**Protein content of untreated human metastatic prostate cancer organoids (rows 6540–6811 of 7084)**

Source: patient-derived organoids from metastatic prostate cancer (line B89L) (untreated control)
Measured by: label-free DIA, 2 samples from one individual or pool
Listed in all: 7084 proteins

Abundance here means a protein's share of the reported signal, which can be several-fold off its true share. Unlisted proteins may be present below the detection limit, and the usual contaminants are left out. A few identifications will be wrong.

| symbol | description | abundance (ppm) | seen in |
| --- | --- | --- | --- |
| CPNE8 | Copine-8 | 3 | 1/2 |
| KDM6A | Lysine-specific demethylase 6A | 3 | 2/2 |
| VRK3 | Serine/threonine-protein kinase VRK3 | 3 | 2/2 |
| DHX33 | ATP-dependent RNA helicase DHX33 | 3 | 2/2 |
| NAPB | Beta-soluble NSF attachment protein | 3 | 2/2 |
| PHF3 | PHD finger protein 3 | 3 | 2/2 |
| TNRC18 | Trinucleotide repeat-containing gene 18 protein | 3 | 2/2 |
| RASSF6 | Ras association domain-containing protein 6 | 3 | 2/2 |
| SARAF | Store-operated calcium entry-associated regulatory factor | 3 | 2/2 |
| DLGAP5 | Disks large-associated protein 5 | 3 | 2/2 |
| SETD2 | Histone-lysine N-methyltransferase SETD2 | 3 | 2/2 |
| IRF2 | Interferon regulatory factor 2 | 3 | 2/2 |
| AFG1L | AFG1-like ATPase | 3 | 2/2 |
| BCL6 | B-cell lymphoma 6 protein | 3 | 2/2 |
| TTC39B | Tetratricopeptide repeat protein 39B | 3 | 2/2 |
| RELB | Transcription factor RelB | 3 | 2/2 |
| AMZ2 | Archaemetzincin-2 | 2.9 | 2/2 |
| L3MBTL3 | Lethal(3)malignant brain tumor-like protein 3 | 2.9 | 2/2 |
| WASHC3 | WASH complex subunit 3 | 2.9 | 2/2 |
| DOCK4 | Dedicator of cytokinesis protein 4 | 2.9 | 2/2 |
| CGREF1 | Cell growth regulator with EF hand domain protein 1 | 2.9 | 1/2 |
| MME | Neprilysin | 2.9 | 1/2 |
| CT45A8/CT45A9/CT45A2 | Cancer/testis antigen family 45 member A8 | 2.9 | 1/2 |
| SLC7A5 | Large neutral amino acids transporter small subunit 1 | 2.9 | 2/2 |
| PCSK6 | Proprotein convertase subtilisin/kexin type 6 | 2.9 | 2/2 |
| TRMT2B | tRNA (uracil-5-)-methyltransferase homolog B | 2.9 | 2/2 |
| FBXO28 | F-box only protein 28 | 2.9 | 1/2 |
| FNIP1 | Folliculin-interacting protein 1 | 2.9 | 2/2 |
| OPHN1 | Oligophrenin-1 | 2.9 | 1/2 |
| KCTD5 | BTB/POZ domain-containing protein KCTD5 | 2.9 | 2/2 |
| CDCA8 | Borealin | 2.9 | 2/2 |
| ATG4A | Cysteine protease ATG4A | 2.9 | 2/2 |
| SSBP4 | Single-stranded DNA-binding protein 4 | 2.9 | 2/2 |
| PITPNM1 | Membrane-associated phosphatidylinositol transfer protein 1 | 2.9 | 2/2 |
| SLC35F2 | Solute carrier family 35 member F2 | 2.9 | 2/2 |
| MED13 | Mediator of RNA polymerase II transcription subunit 13 | 2.9 | 2/2 |
| SNCA | Alpha-synuclein | 2.8 | 2/2 |
| SOS2 | Son of sevenless homolog 2 | 2.8 | 2/2 |
| DNAJC14 | DnaJ homolog subfamily C member 14 | 2.8 | 2/2 |
| ZFP64 | Zinc finger protein 64 | 2.8 | 2/2 |
| GNA15 | Guanine nucleotide-binding protein subunit alpha-15 | 2.8 | 2/2 |
| ADAMTSL2 | ADAMTS-like protein 2 | 2.8 | 1/2 |
| NUDT10 | Diphosphoinositol polyphosphate phosphohydrolase 3-alpha | 2.8 | 2/2 |
| UBE2S | Ubiquitin-conjugating enzyme E2 S | 2.8 | 2/2 |
| SMIM1 | Small integral membrane protein 1 | 2.8 | 1/2 |
| CTSV | Cathepsin L2 | 2.8 | 2/2 |
| TRANK1 | TPR and ankyrin repeat-containing protein 1 | 2.8 | 2/2 |
| CDC123 | Translation initiation factor eIF2 assembly protein | 2.8 | 2/2 |
| LPAR2 | Lysophosphatidic acid receptor 2 | 2.8 | 2/2 |
| KPTN | KICSTOR complex protein kaptin | 2.8 | 2/2 |
| LIN37 | Protein lin-37 homolog | 2.8 | 2/2 |
| ELMO1/ELMO2 | Engulfment and cell motility protein 1 | 2.8 | 2/2 |
| SGSM2 | Small G protein signaling modulator 2 | 2.8 | 2/2 |
| NKIRAS1 | NF-kappa-B inhibitor-interacting Ras-like protein 1 | 2.7 | 2/2 |
| TAPBPL | Tapasin-related protein | 2.7 | 2/2 |
| SPATA18 | Mitochondria-eating protein | 2.7 | 2/2 |
| SPIRE1 | Protein spire homolog 1 | 2.7 | 2/2 |
| MIEN1 | Migration and invasion enhancer 1 | 2.7 | 1/2 |
| SLC25A46 | Mitochondrial outer membrane protein SLC25A46 | 2.7 | 1/2 |
| CHAF1A | Chromatin assembly factor 1 subunit A | 2.7 | 2/2 |
| ANKRD52 | Serine/threonine-protein phosphatase 6 regulatory ankyrin repeat subunit C | 2.7 | 2/2 |
| FGF1 | Fibroblast growth factor 1 | 2.7 | 1/2 |
| KMT2B | Histone-lysine N-methyltransferase 2B | 2.7 | 2/2 |
| RPS19BP1 | Active regulator of SIRT1 | 2.7 | 2/2 |
| TMEM131 | Transmembrane protein 131 | 2.7 | 2/2 |
| CKM | Creatine kinase M-type | 2.7 | 2/2 |
| SP140L | Nuclear body protein SP140-like protein | 2.7 | 2/2 |
| LPIN3 | Phosphatidate phosphatase LPIN3 | 2.7 | 2/2 |
| SMG6 | Telomerase-binding protein EST1A | 2.7 | 2/2 |
| CCM2 | Cerebral cavernous malformations 2 protein | 2.7 | 2/2 |
| PLEKHA1 | Pleckstrin homology domain-containing family A member 1 | 2.7 | 2/2 |
| APH1B | Gamma-secretase subunit APH-1B | 2.7 | 2/2 |
| PEX13 | Peroxisomal membrane protein PEX13 | 2.7 | 2/2 |
| ADGRE5 | Adhesion G protein-coupled receptor E5 | 2.7 | 2/2 |
| LATS1 | Serine/threonine-protein kinase LATS1 | 2.7 | 2/2 |
| COL12A1 | Collagen alpha-1(XII) chain | 2.7 | 2/2 |
| TENT4B | Terminal nucleotidyltransferase 4B | 2.6 | 2/2 |
| NPRL3 | GATOR1 complex protein NPRL3 | 2.6 | 2/2 |
| ISG20L2 | Interferon-stimulated 20 kDa exonuclease-like 2 | 2.6 | 2/2 |
| KRCC1 | Lysine-rich coiled-coil protein 1 | 2.6 | 2/2 |
| TDP2 | Tyrosyl-DNA phosphodiesterase 2 | 2.6 | 1/2 |
| ATR | Serine/threonine-protein kinase ATR | 2.6 | 2/2 |
| RNF41 | E3 ubiquitin-protein ligase NRDP1 | 2.6 | 2/2 |
| PARVB | Beta-parvin | 2.6 | 2/2 |
| METAP1D | Methionine aminopeptidase 1D, mitochondrial | 2.6 | 2/2 |
| CAMK2N1 | Calcium/calmodulin-dependent protein kinase II inhibitor 1 | 2.6 | 1/2 |
| STK25 | Serine/threonine-protein kinase 25 | 2.6 | 2/2 |
| TIFA | TRAF-interacting protein with FHA domain-containing protein A | 2.6 | 2/2 |
| APC | Adenomatous polyposis coli protein | 2.6 | 1/2 |
| FNIP2 | Folliculin-interacting protein 2 | 2.6 | 2/2 |
| LYSMD2 | LysM and putative peptidoglycan-binding domain-containing protein 2 | 2.6 | 2/2 |
| TDRD7 | Tudor domain-containing protein 7 | 2.6 | 2/2 |
| USP38 | Ubiquitin carboxyl-terminal hydrolase 38 | 2.6 | 2/2 |
| SREBF2 | Sterol regulatory element-binding protein 2 | 2.6 | 2/2 |
| ZFAND2B | AN1-type zinc finger protein 2B | 2.6 | 2/2 |
| RAVER2 | Ribonucleoprotein PTB-binding 2 | 2.6 | 2/2 |
| DHX40 | Probable ATP-dependent RNA helicase DHX40 | 2.6 | 2/2 |
| NOTCH3 | Neurogenic locus notch homolog protein 3 | 2.6 | 2/2 |
| MARVELD2 | MARVEL domain-containing protein 2 | 2.6 | 2/2 |
| MYLK3 | Myosin light chain kinase 3 | 2.6 | 1/2 |
| NDST1 | Bifunctional heparan sulfate N-deacetylase/N-sulfotransferase 1 | 2.5 | 2/2 |
| KMT2C | Histone-lysine N-methyltransferase 2C | 2.5 | 2/2 |
| MTERF1 | Transcription termination factor 1, mitochondrial | 2.5 | 2/2 |
| RHBDD3 | Rhomboid domain-containing protein 3 | 2.5 | 2/2 |
| GK5 | Glycerol kinase 5 | 2.5 | 2/2 |
| RLF | Zinc finger protein Rlf | 2.5 | 2/2 |
| PHLDB2 | Pleckstrin homology-like domain family B member 2 | 2.5 | 2/2 |
| MGA | MAX gene-associated protein | 2.5 | 2/2 |
| NOA1 | Nitric oxide-associated protein 1 | 2.5 | 2/2 |
| DPH6 | Diphthine--ammonia ligase | 2.5 | 2/2 |
| TXNDC16 | Thioredoxin domain-containing protein 16 | 2.5 | 2/2 |
| SIKE1 | Suppressor of IKBKE 1 | 2.5 | 2/2 |
| RIOK1 | Serine/threonine-protein kinase RIO1 | 2.5 | 2/2 |
| ERC2/ERC1 | ERC protein 2 | 2.5 | 1/2 |
| ZNF511 | Zinc finger protein 511 | 2.5 | 2/2 |
| MED18 | Mediator of RNA polymerase II transcription subunit 18 | 2.5 | 2/2 |
| USP54 | Ubiquitin carboxyl-terminal hydrolase 54 | 2.5 | 2/2 |
| CLCN2 | Chloride channel protein 2 | 2.5 | 1/2 |
| CST1 | Cystatin-SN | 2.5 | 1/2 |
| ZHX3 | Zinc fingers and homeoboxes protein 3 | 2.5 | 2/2 |
| BCL7A | B-cell CLL/lymphoma 7 protein family member A | 2.5 | 2/2 |
| GNA12 | Guanine nucleotide-binding protein subunit alpha-12 | 2.5 | 2/2 |
| DDHD1 | Phospholipase DDHD1 | 2.5 | 2/2 |
| IBTK | Inhibitor of Bruton tyrosine kinase | 2.5 | 2/2 |
| STK11 | Serine/threonine-protein kinase STK11 | 2.5 | 1/2 |
| GSTCD | Glutathione S-transferase C-terminal domain-containing protein | 2.5 | 2/2 |
| GALNT11 | Polypeptide N-acetylgalactosaminyltransferase 11 | 2.5 | 2/2 |
| BTBD2 | BTB/POZ domain-containing protein 2 | 2.5 | 2/2 |
| ANKRD54 | Ankyrin repeat domain-containing protein 54 | 2.5 | 2/2 |
| SLC41A1 | Solute carrier family 41 member 1 | 2.4 | 2/2 |
| UBE2J2 | Ubiquitin-conjugating enzyme E2 J2 | 2.4 | 2/2 |
| ATN1 | Atrophin-1 | 2.4 | 1/2 |
| RUSC1 | AP-4 complex accessory subunit RUSC1 | 2.4 | 1/2 |
| CDK17 | Cyclin-dependent kinase 17 | 2.4 | 2/2 |
| ZFAND5 | AN1-type zinc finger protein 5 | 2.4 | 2/2 |
| COPZ2 | Coatomer subunit zeta-2 | 2.4 | 1/2 |
| TCP11L1 | T-complex protein 11-like protein 1 | 2.4 | 2/2 |
| PIAS4 | E3 SUMO-protein ligase PIAS4 | 2.4 | 2/2 |
| WDSUB1 | WD repeat, SAM and U-box domain-containing protein 1 | 2.4 | 2/2 |
| PDSS1 | All trans-polyprenyl-diphosphate synthase PDSS1 | 2.4 | 2/2 |
| LYSMD3 | LysM and putative peptidoglycan-binding domain-containing protein 3 | 2.4 | 2/2 |
| DCP1B | mRNA-decapping enzyme 1B | 2.4 | 2/2 |
| DCUN1D2 | DCN1-like protein 2 | 2.4 | 2/2 |
| CLK1/CLK4 | Dual specificity protein kinase CLK1 | 2.4 | 2/2 |
| HPS5 | BLOC-2 complex member HPS5 | 2.4 | 2/2 |
| FAIM | Fas apoptotic inhibitory molecule 1 | 2.4 | 2/2 |
| CCNH | Cyclin-H | 2.4 | 2/2 |
| GAB1 | GRB2-associated-binding protein 1 | 2.4 | 2/2 |
| FAM110C | Protein FAM110C | 2.4 | 2/2 |
| NME5 | Nucleoside diphosphate kinase homolog 5 | 2.4 | 2/2 |
| CBFA2T2 | Protein CBFA2T2 | 2.4 | 2/2 |
| TCF3 | Transcription factor E2-alpha | 2.4 | 2/2 |
| TMEM134 | Transmembrane protein 134 | 2.4 | 2/2 |
| MTRR | Methionine synthase reductase | 2.4 | 2/2 |
| STXBP4 | Syntaxin-binding protein 4 | 2.3 | 2/2 |
| CYTH1 | Cytohesin-1 | 2.3 | 2/2 |
| ERF | ETS domain-containing transcription factor ERF | 2.3 | 2/2 |
| GABPB2 | GA-binding protein subunit beta-2 | 2.3 | 1/2 |
| RAB39B | Ras-related protein Rab-39B | 2.3 | 1/2 |
| HGD | Homogentisate 1,2-dioxygenase | 2.3 | 1/2 |
| PLA2G4A | Cytosolic phospholipase A2 | 2.3 | 1/2 |
| WNT10A | Protein Wnt-10a | 2.3 | 1/2 |
| LPAR3 | Lysophosphatidic acid receptor 3 | 2.3 | 2/2 |
| IGFBP3 | Insulin-like growth factor-binding protein 3 | 2.3 | 1/2 |
| LYSMD1 | LysM and putative peptidoglycan-binding domain-containing protein 1 | 2.3 | 2/2 |
| CWF19L2 | CWF19-like protein 2 | 2.3 | 2/2 |
| PDE3B | cGMP-inhibited 3',5'-cyclic phosphodiesterase 3B | 2.3 | 2/2 |
| RPUSD3 | Mitochondrial mRNA pseudouridine synthase RPUSD3 | 2.3 | 2/2 |
| NAA80 | N-alpha-acetyltransferase 80 | 2.3 | 2/2 |
| TMSB4X | Thymosin beta-4 | 2.3 | 1/2 |
| AZI2 | 5-azacytidine-induced protein 2 | 2.3 | 2/2 |
| RND3 | Rho-related GTP-binding protein RhoE | 2.3 | 2/2 |
| EPHA4 | Ephrin type-A receptor 4 | 2.3 | 2/2 |
| ATOX1 | Copper transport protein ATOX1 | 2.3 | 1/2 |
| RNF169 | E3 ubiquitin-protein ligase RNF169 | 2.3 | 2/2 |
| TEC | Tyrosine-protein kinase Tec | 2.3 | 2/2 |
| NT5E | 5'-nucleotidase | 2.3 | 1/2 |
| STEAP1 | STEAP1 protein | 2.3 | 1/2 |
| ZWINT | Outer kinetochore KNL1 complex subunit ZWINT | 2.3 | 2/2 |
| SUV39H2 | Histone-lysine N-methyltransferase SUV39H2 | 2.2 | 2/2 |
| EMB | Embigin | 2.2 | 1/2 |
| CHEK1 | Serine/threonine-protein kinase Chk1 | 2.2 | 2/2 |
| TBC1D2B | TBC1 domain family member 2B | 2.2 | 2/2 |
| SLC29A1 | Equilibrative nucleoside transporter 1 | 2.2 | 2/2 |
| HOMER1 | Homer protein homolog 1 | 2.2 | 2/2 |
| KLHL42 | Kelch-like protein 42 | 2.2 | 2/2 |
| PRR12 | Proline-rich protein 12 | 2.2 | 2/2 |
| PIBF1 | Progesterone-induced-blocking factor 1 | 2.2 | 2/2 |
| CAMKMT | Calmodulin-lysine N-methyltransferase | 2.2 | 2/2 |
| KMT5A | N-lysine methyltransferase KMT5A | 2.2 | 2/2 |
| PXYLP1 | 2-phosphoxylose phosphatase 1 | 2.2 | 2/2 |
| SMCR8 | Guanine nucleotide exchange protein SMCR8 | 2.2 | 2/2 |
| DEPDC5 | GATOR1 complex protein DEPDC5 | 2.2 | 2/2 |
| PPP1R9B | Neurabin-2 | 2.2 | 2/2 |
| TXNDC11 | Thioredoxin domain-containing protein 11 | 2.1 | 2/2 |
| ERN1 | Serine/threonine-protein kinase/endoribonuclease IRE1 | 2.1 | 2/2 |
| THAP4 | Peroxynitrite isomerase THAP4 | 2.1 | 2/2 |
| CXCL17 | C-X-C motif chemokine 17 | 2.1 | 2/2 |
| COP1 | E3 ubiquitin-protein ligase COP1 | 2.1 | 2/2 |
| KLHL12 | Kelch-like protein 12 | 2.1 | 2/2 |
| TIMP2 | Metalloproteinase inhibitor 2 | 2.1 | 2/2 |
| FSD1L | FSD1-like protein | 2.1 | 2/2 |
| WASF3 | Actin-binding protein WASF3 | 2.1 | 2/2 |
| DENND4B | DENN domain-containing protein 4B | 2.1 | 2/2 |
| TRAF7 | E3 ubiquitin-protein ligase TRAF7 | 2.1 | 2/2 |
| ZHX1 | Zinc fingers and homeoboxes protein 1 | 2.1 | 1/2 |
| ZNF106 | Zinc finger protein 106 | 2.1 | 2/2 |
| POMGNT2 | Protein O-linked-mannose beta-1,4-N-acetylglucosaminyltransferase 2 | 2.1 | 1/2 |
| FGF7 | Fibroblast growth factor 7 | 2.1 | 2/2 |
| SCAMP4 | Secretory carrier-associated membrane protein 4 | 2.1 | 1/2 |
| CALML4 | Calmodulin-like protein 4 | 2.1 | 2/2 |
| MSL2 | E3 ubiquitin-protein ligase MSL2 | 2.1 | 2/2 |
| AMH | Muellerian-inhibiting factor | 2.1 | 1/2 |
| FKBP10 | Peptidyl-prolyl cis-trans isomerase FKBP10 | 2.1 | 2/2 |
| SLC4A2 | Anion exchange protein 2 | 2.1 | 2/2 |
| PIP5K1A | Phosphatidylinositol 4-phosphate 5-kinase type-1 alpha | 2.1 | 2/2 |
| OTULINL | Inactive ubiquitin thioesterase OTULINL | 2.1 | 2/2 |
| PVR | Poliovirus receptor | 2.1 | 2/2 |
| ATP23 | Mitochondrial inner membrane protease ATP23 homolog | 2.1 | 2/2 |
| ZFYVE27 | Protrudin | 2.1 | 1/2 |
| ITGB8 | Integrin beta-8 | 2 | 2/2 |
| RHBDF1 | Inactive rhomboid protein 1 | 2 | 2/2 |
| LIN9 | Protein lin-9 homolog | 2 | 1/2 |
| RIPOR1 | Rho family-interacting cell polarization regulator 1 | 2 | 1/2 |
| ZNF217 | Zinc finger protein 217 | 2 | 2/2 |
| ANGPTL4 | Angiopoietin-related protein 4 | 2 | 2/2 |
| SYBU | Syntabulin | 2 | 2/2 |
| ADGRL2 | Adhesion G protein-coupled receptor L2 | 2 | 2/2 |
| RAD54B | DNA repair and recombination protein RAD54B | 2 | 1/2 |
| INSR | Insulin receptor | 2 | 2/2 |
| REST | RE1-silencing transcription factor | 2 | 2/2 |
| SPHK2 | Sphingosine kinase 2 | 2 | 2/2 |
| TFAP2A | Transcription factor AP-2-alpha | 2 | 2/2 |
| KLHL26 | Kelch-like protein 26 | 2 | 2/2 |
| PTCD2 | Pentatricopeptide repeat-containing protein 2, mitochondrial | 2 | 2/2 |
| PCSK5 | Proprotein convertase subtilisin/kexin type 5 | 2 | 2/2 |
| NUSAP1 | Nucleolar and spindle-associated protein 1 | 2 | 2/2 |
| GRIA3 | Glutamate receptor 3 | 2 | 1/2 |
| BNIP3 | BCL2/adenovirus E1B 19 kDa protein-interacting protein 3 | 2 | 2/2 |
| HAUS7 | HAUS augmin-like complex subunit 7 | 2 | 2/2 |
| CEP85 | Centrosomal protein of 85 kDa | 2 | 2/2 |
| SELENOW | Selenoprotein W | 1.9 | 1/2 |
| FANCD2 | Fanconi anemia group D2 protein | 1.9 | 2/2 |
| MEGF8 | Multiple epidermal growth factor-like domains protein 8 | 1.9 | 1/2 |
| KCNN4 | Intermediate conductance calcium-activated potassium channel protein 4 | 1.9 | 1/2 |
| PGAP6 | Post-GPI attachment to proteins factor 6 | 1.9 | 2/2 |
| COQ3 | Ubiquinone biosynthesis O-methyltransferase, mitochondrial | 1.9 | 2/2 |
| ZCCHC3 | Zinc finger CCHC domain-containing protein 3 | 1.9 | 2/2 |
| IFT80 | Intraflagellar transport protein 80 homolog | 1.9 | 1/2 |
| GANC | Neutral alpha-glucosidase C | 1.9 | 2/2 |
| CDCA5 | Sororin | 1.9 | 2/2 |
| CMTR2 | Cap-specific mRNA (nucleoside-2'-O-)-methyltransferase 2 | 1.9 | 2/2 |
| JMY | Junction-mediating and -regulatory protein | 1.9 | 2/2 |
| BID | BH3-interacting domain death agonist | 1.9 | 2/2 |
| CDYL2 | Chromodomain Y-like protein 2 | 1.9 | 2/2 |
| SLC25A33 | Solute carrier family 25 member 33 | 1.9 | 2/2 |
| MIGA1 | Mitoguardin 1 | 1.9 | 2/2 |
| PHACTR2 | Phosphatase and actin regulator 2 | 1.9 | 2/2 |
| SCAI | Protein SCAI | 1.9 | 1/2 |
| SLC26A2 | Sulfate transporter | 1.9 | 2/2 |
| PLK1 | Serine/threonine-protein kinase PLK1 | 1.9 | 2/2 |
| CEP250 | Centrosome-associated protein CEP250 | 1.9 | 2/2 |
| SLX9 | Ribosome biogenesis protein SLX9 homolog | 1.9 | 2/2 |
| PECR | Peroxisomal trans-2-enoyl-CoA reductase | 1.8 | 2/2 |
| PLEKHG3 | Pleckstrin homology domain-containing family G member 3 | 1.8 | 2/2 |
| CENPH | Centromere protein H | 1.8 | 1/2 |
| ADAT1 | tRNA-specific adenosine deaminase 1 | 1.8 | 2/2 |
| DYSF | Dysferlin | 1.8 | 2/2 |
| SHROOM1 | Protein Shroom1 | 1.8 | 1/2 |
| FMN1 | Formin-1 | 1.8 | 1/2 |
| CHTF8 | Chromosome transmission fidelity protein 8 homolog | 1.8 | 1/2 |
| FSTL1 | Follistatin-related protein 1 | 1.8 | 2/2 |